## Polymerase/histidinol phosphatase N-terminal domain-containing protein (PA3200) in Pseudomonas aeruginosa

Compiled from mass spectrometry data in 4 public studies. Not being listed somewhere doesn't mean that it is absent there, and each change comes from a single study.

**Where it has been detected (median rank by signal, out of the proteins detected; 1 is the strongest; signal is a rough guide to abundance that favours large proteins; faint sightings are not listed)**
  cultured cells (Pseudomonas aeruginosa with Pseudomonas phage phiKZ); no. 1800 of 2700 (1 study)
  cultured cells; no. 2300 of 4000 (2 studies, 1800 to 2800)

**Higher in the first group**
  oxaborole-resistant mutant 5 vs wild type — Pseudomonas aeruginosa cultured in LB medium to early stationary phase — quantified only in Mutant 5 (n=4)
  oxaborole-resistant mutant 10 vs wild type — Pseudomonas aeruginosa cultured in LB medium to early stationary phase — quantified only in Mutant 10 (n=4)
  oxaborole-resistant mutant 11 vs wild type — Pseudomonas aeruginosa cultured in LB medium to early stationary phase — quantified only in Mutant 11 (n=4)